**Rattus norvegicus Gpr37l1 G-protein coupled receptor 37-like 1**

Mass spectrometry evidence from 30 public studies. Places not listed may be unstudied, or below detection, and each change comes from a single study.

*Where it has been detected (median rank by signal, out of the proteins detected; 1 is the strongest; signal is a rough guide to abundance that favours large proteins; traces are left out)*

- cerebellum molecular layer; #960 of 5100 (1 study)
- trigeminal ganglion; #1000 of 4800 (1 study)
- cerebellar white matter; #1100 of 4900 (1 study)
- brain; #1000 of 3300 (7 studies, 720 to 1800)
- neocortex; #1100 of 3300 (1 study)
- spinal cord; #1500 of 5500 (4 studies, 1400 to 4700)
- medial amygdala; #1700 of 4500 (1 study)
- hippocampus; #1700 of 4600 (8 studies, middle half 1200 to 2900)
- lateral septum; #1700 of 3800 (1 study)
- nucleus accumbens; #2900 of 5900 (2 studies, 2800 to 3000)
- frontal cortex; #3100 of 5800 (2 studies, 2400 to 3900)

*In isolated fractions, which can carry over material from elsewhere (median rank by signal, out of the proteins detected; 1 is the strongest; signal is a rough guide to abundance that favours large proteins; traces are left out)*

- brain, synaptic vesicles; #320 of 2300 (2 studies, 230 to 410)
- striatum, membranes; #650 of 2400 (1 study)

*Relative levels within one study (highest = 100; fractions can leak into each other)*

- brain 100

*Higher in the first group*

- frontal cortex of 40-week-old rats; spontaneously hypertensive vs Wistar Kyoto rats, both 40 weeks old: 2.5-fold (n=4)

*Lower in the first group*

- rat primary oligodendrocyte precursor cells differentiated into oligodendrocytes in culture for 72 h after siRNA electroporation; Fbxw7 siRNA knockdown vs non-targeting control siRNA: 1.5-fold (n=5)

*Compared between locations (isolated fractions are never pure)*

- Rattus norvegicus brain; synaptic vesicle fraction vs synaptosome fraction: 2.2-fold higher (n=3)
- Rattus norvegicus; liver vs brain: quantified only in brain (n=8, technical repeats)